## Isopropylmalic acid

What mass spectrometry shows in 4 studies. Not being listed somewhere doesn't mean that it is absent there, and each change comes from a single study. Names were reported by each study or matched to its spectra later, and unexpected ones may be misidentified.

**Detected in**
cultured cells (Bacillus subtilis); 1 study
cultured cells (Cryptococcus neoformans); 1 study
feces (Mus musculus); 1 study
cultured cells (Mycobacterium tuberculosis); 1 study

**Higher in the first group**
0.15 mM MnCl2 vs untreated, in Bacillus subtilis mneP mneS mutant cells grown in LB: 3.8x (n=3)
0.15 mM MnCl2 vs untreated, in Bacillus subtilis yqgC sodA double mutant cells grown in LB: 1.8x (n=3)
0.15 mM MnCl2 vs untreated, in Bacillus subtilis yqgC mutant cells grown in LB: 1.9x (n=3)
0.15 mM MnCl2 for 60 min vs untreated, sodA deletion, in Bacillus subtilis CU1065 cells grown in LB: 1.5x (n=3)
20 mM trehalose vs untreated, in extensively drug-resistant Mycobacterium tuberculosis grown on agar-supported filters: 1.6x (n=45)
20 mM trehalose vs untreated, in totally drug-resistant Mycobacterium tuberculosis grown on agar-supported filters: 1.5x (n=45)